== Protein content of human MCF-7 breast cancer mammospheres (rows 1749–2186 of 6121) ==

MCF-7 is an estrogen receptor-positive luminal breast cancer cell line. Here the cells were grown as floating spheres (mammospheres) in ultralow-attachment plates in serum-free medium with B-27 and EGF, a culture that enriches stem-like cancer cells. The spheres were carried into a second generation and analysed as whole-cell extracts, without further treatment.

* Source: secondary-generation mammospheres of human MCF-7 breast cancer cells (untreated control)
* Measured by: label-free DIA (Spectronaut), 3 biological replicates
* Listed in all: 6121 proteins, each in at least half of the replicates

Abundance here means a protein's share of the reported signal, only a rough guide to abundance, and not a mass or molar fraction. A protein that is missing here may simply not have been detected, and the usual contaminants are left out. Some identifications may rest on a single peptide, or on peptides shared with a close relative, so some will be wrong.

rank,gene,amount (ppm)
1749,TOR1AIP2,80
1750,HSCB,80
1751,PITPNB,80
1752,OTULIN,80
1753,CTNNA1,80
1754,ADO,80
1755,SYNGR1,80
1756,USP9X,80
1757,ARHGAP35,80
1758,GTF2F2,79
1759,NAP1L1,79
1760,MAPT,79
1761,LSG1,79
1762,GM2A,79
1763,FAM83H,79
1764,NECAP1,79
1765,ATG101,79
1766,FDX1,79
1767,ZNF706,79
1768,PRKD2,79
1769,COPS8,79
1770,GCH1,79
1771,MISP,79
1772,SP1,79
1773,SEPHS2,79
1774,ZNF703,79
1775,CFAP20,79
1776,CPSF3,78
1777,STAU1,78
1778,RAB2A,78
1779,STX16,78
1780,ASF1B,78
1781,MOB1A,78
1782,TRIP13,78
1783,PRRC2C,78
1784,FLYWCH2,78
1785,CTCF,78
1786,FAM120A,78
1787,RAB2B,78
1788,EWSR1,78
1789,NUP214,77
1790,PHAX,77
1791,GATA3,77
1792,CMC4,77
1793,TK1,77
1794,SLC7A1,77
1795,TMEM87A,77
1796,ANXA4,77
1797,SEC24B,77
1798,ZFP36L2/ZFP36L1,77
1799,CASZ1,77
1800,PRMT3,77
1801,EXD2,76
1802,ATP6V1G1,76
1803,ZMYM2,76
1804,RAD21,76
1805,ABITRAM,76
1806,XPNPEP3,76
1807,DPCD,76
1808,DDX54,76
1809,IFT27,76
1810,POLR3B,76
1811,SNX24,76
1812,TAP1,76
1813,SCOC,76
1814,TIMM13,76
1815,PUM2,76
1816,PDPK1,76
1817,PFKM,76
1818,NUDCD3,75
1819,TASOR,75
1820,LLPH,75
1821,RRS1,75
1822,GSPT1,75
1823,SLC12A2,75
1824,FAM104B,75
1825,MRE11,75
1826,CYRIB,75
1827,B4GAT1,75
1828,EXOSC5,74
1829,HEATR6,74
1830,TMEM9,74
1831,PRKAR2B,74
1832,TIMP1,74
1833,PEMT,74
1834,CAMSAP3,74
1835,CHD8,74
1836,UBXN7,74
1837,SPTLC1,74
1838,WDTC1,74
1839,MMGT1,74
1840,UBE2R2,73
1841,NDUFA13,73
1842,MT-ND6,73
1843,UBQLN2,73
1844,WRNIP1,73
1845,ASCC3,73
1846,PQBP1,73
1847,TNKS1BP1,73
1848,MRPL14,73
1849,NUP62,73
1850,TCEAL4,73
1851,GADD45GIP1,73
1852,TMEM245,72
1853,OGFOD3,72
1854,PIGU,72
1855,EPB41L1,72
1856,VIPAS39,72
1857,ZNF638,72
1858,UPF3B,72
1859,POP1,72
1860,THOC3,72
1861,VWA8,72
1862,MAN2B1,72
1863,YME1L1,72
1864,ELOF1,72
1865,CYB561D2,72
1866,QNG1,72
1867,UBR5,72
1868,RTF1,72
1869,KRTCAP2,72
1870,TRA2B,72
1871,CD2AP,72
1872,MRGBP,72
1873,FN3K,72
1874,CAPN5,71
1875,SUPT5H,71
1876,CBX1,71
1877,LEMD3,71
1878,NOP58,71
1879,RRP9,71
1880,CNOT10,71
1881,RUSF1,71
1882,ALDH2,71
1883,SYTL1,71
1884,SSBP1,71
1885,C11orf98,71
1886,TAOK1,71
1887,TRA2A,70
1888,NUP58,70
1889,EEF2K,70
1890,TUBAL3,70
1891,NUP43,70
1892,SQSTM1,70
1893,TMEM106B,70
1894,CGGBP1,70
1895,DRG2,70
1896,RRP1B,70
1897,NOC2L,70
1898,PHKA2,70
1899,SMIM1,70
1900,LPIN1,70
1901,ESRP2,70
1902,ATP2A2,70
1903,PPP4R2,70
1904,PON2,70
1905,OSTC,70
1906,BOP1,70
1907,PTBP3,70
1908,RER1,70
1909,MEMO1,70
1910,GIPC1,69
1911,TOP1MT,69
1912,MAPDA,69
1913,SAP30BP,69
1914,TP53I3,69
1915,NHSL3,69
1916,SPC24,69
1917,ALG13,69
1918,DOLPP1,69
1919,AGFG1,69
1920,NUP50,69
1921,TSR1,69
1922,MNAT1,69
1923,C17orf75,69
1924,NIPSNAP2,69
1925,NSUN4,68
1926,NCOA5,68
1927,SELENOF,68
1928,RBM12B,68
1929,RIOX1,68
1930,CHAMP1,68
1931,GALNT7,68
1932,NT5DC2,68
1933,RBM3,68
1934,KDF1,68
1935,OCIAD2,68
1936,S100A8,68
1937,ACTB,68
1938,MTFR2,68
1939,MRPS10,68
1940,RABEP1,68
1941,SPTLC2,68
1942,MICOS13,68
1943,DHRS1,68
1944,ATG16L1,68
1945,TPBG,68
1946,CGNL1,67
1947,ZNF512B,67
1948,PRPF38B,67
1949,ADRM1,67
1950,VPS26B,67
1951,COMMD9,67
1952,TBC1D15,67
1953,GRHPR,67
1954,CMTR2,67
1955,ATAD2,67
1956,APOBEC3B,67
1957,MPV17,67
1958,POF1B,67
1959,RETREG2,67
1960,TRPM7,67
1961,DR1,67
1962,GEMIN4,67
1963,HEBP1,67
1964,SUOX,67
1965,CCDC50,67
1966,TIMM8A,67
1967,ACYP1,67
1968,CDC23,67
1969,TARS2,67
1970,TMEM126A,67
1971,XAB2,67
1972,NEMF,66
1973,AGPAT1,66
1974,SQOR,66
1975,EXOC3,66
1976,BOLA1,66
1977,IKBIP,66
1978,RHOG,66
1979,GRK2,66
1980,ARL2BP,66
1981,PSIP1,66
1982,CAPN2,66
1983,TRIAP1,66
1984,DCTN4,66
1985,AKT1S1,66
1986,PRSS23,66
1987,BRCC3,65
1988,NDUFC2,65
1989,SLC25A40,65
1990,MTDH,65
1991,WIPI2,65
1992,AK4,65
1993,NAA20,65
1994,TIMM29,65
1995,PHKB,65
1996,MIA2,65
1997,CDC42BPG,65
1998,TOP2B,65
1999,AP3S1,65
2000,ARFIP2,64
2001,MCFD2,64
2002,CAPN7,64
2003,GAN,64
2004,ARSD,64
2005,YIPF1,64
2006,DYNC1LI2,64
2007,ZFPL1,64
2008,CA8,64
2009,MRPL45,64
2010,CHAC2,64
2011,MRPL1,64
2012,NUDT12,64
2013,ITSN2,64
2014,PRPF31,64
2015,CUL5,63
2016,MRPL10,63
2017,EEFSEC,63
2018,ZNF185,63
2019,INTS5,63
2020,TTF2,63
2021,TRPM4,63
2022,SIN3A,63
2023,ATXN7L3B,63
2024,AHCTF1,63
2025,RDH11,63
2026,ARSA,63
2027,NAA10,63
2028,HACD2,63
2029,DHX38,63
2030,CCDC43,63
2031,QSOX1,63
2032,FHIP2A,63
2033,ARHGEF1,63
2034,STMN1,63
2035,AGFG2,63
2036,CCZ1B/CCZ1,63
2037,THOC7,62
2038,AQR,62
2039,GPR89A/GPR89B,62
2040,DDX41,62
2041,HDDC2,62
2042,LYSMD2,62
2043,VTI1A,62
2044,PHF2,62
2045,SNAPIN,62
2046,MYO1B,62
2047,RANBP9,62
2048,TSPYL5,62
2049,CLUAP1,62
2050,AAGAB,62
2051,HIF1AN,62
2052,NDUFA12,62
2053,NEDD4,62
2054,MAN1A2,62
2055,DNAJC5,62
2056,YTHDC1,62
2057,NOL7,62
2058,SLC27A2,62
2059,UCK2,62
2060,MRPS16,62
2061,RPRD2,61
2062,SRXN1,61
2063,GCLM,61
2064,QTRT2,61
2065,TRADD,61
2066,SDF2L1,61
2067,POP7,61
2068,TMEM87B,61
2069,CEP170B,61
2070,IK,61
2071,NMNAT1,61
2072,PUS7,61
2073,NCBP2AS2,61
2074,NOTCH2,61
2075,CYBA,61
2076,SMCHD1,61
2077,DHRS7B,61
2078,GCC1,61
2079,PLEKHA6,61
2080,LYRM7,61
2081,OSGEP,61
2082,NUP37,61
2083,FAM241A,61
2084,MANEA,61
2085,PCID2,60
2086,HIRIP3,60
2087,GALNS,60
2088,PFN3,60
2089,GUSB,60
2090,NRM,60
2091,TIMELESS,60
2092,NOP14,60
2093,IRF2BP2,60
2094,MRPL53,60
2095,COP1,60
2096,SNCB,60
2097,SREK1,60
2098,MRPS24,60
2099,MRPS12,60
2100,HERC4,60
2101,MRPL40,60
2102,BAG5,60
2103,GTPBP3,59
2104,CPSF2,59
2105,ASCC2,59
2106,STX4,59
2107,DNAJC17,59
2108,GID8,59
2109,RFC1,59
2110,HSD17B7,59
2111,STAT2,59
2112,SACM1L,59
2113,TOR1AIP1,59
2114,LIPA,59
2115,XPC,59
2116,MLST8,59
2117,SELENOI,59
2118,KDSR,59
2119,VPS37C,59
2120,TMEM65,59
2121,TMA16,59
2122,GPKOW,59
2123,EML3,59
2124,ZDHHC5,58
2125,KIAA1217,58
2126,ACTR1B,58
2127,P4HA2,58
2128,ATP6V1B2,58
2129,ALDH1B1,58
2130,NAE1,58
2131,RBM17,58
2132,RBM26,58
2133,FOXA1,58
2134,LPCAT1,58
2135,TRMT6,58
2136,SLIT1,58
2137,COMMD8,58
2138,EIF2D,58
2139,SDHAF2,58
2140,CHID1,58
2141,TIGAR,58
2142,RPS17,58
2143,TBC1D10B,58
2144,SLC39A7,58
2145,EFL1,57
2146,TCF25,57
2147,COL1A2,57
2148,FLNA,57
2149,DEF6,57
2150,ASF1A,57
2151,ARHGEF2,57
2152,TSPYL1,57
2153,RHOT2,57
2154,CCT2,57
2155,LMAN2L,57
2156,CDC34,57
2157,PSME4,57
2158,KRR1,57
2159,RPL22L1,57
2160,PCCA,57
2161,HPDL,57
2162,PDP1,57
2163,NME3,57
2164,PLOD1,57
2165,CDKN2AIPNL,57
2166,DDB2,57
2167,ILK,57
2168,VPS41,57
2169,METAP1,57
2170,GNG12,57
2171,BAZ1A,57
2172,DHODH,57
2173,SETD7,56
2174,SEC22A,56
2175,ZHX2,56
2176,SNX5,56
2177,CIB1,56
2178,SELENOO,56
2179,SUPT6H,56
2180,CKS1B,56
2181,PTGFRN,56
2182,SCAMP2,56
2183,NDUFAF2,56
2184,IVNS1ABP,56
2185,PCDHA1,56
2186,TBC1D5,56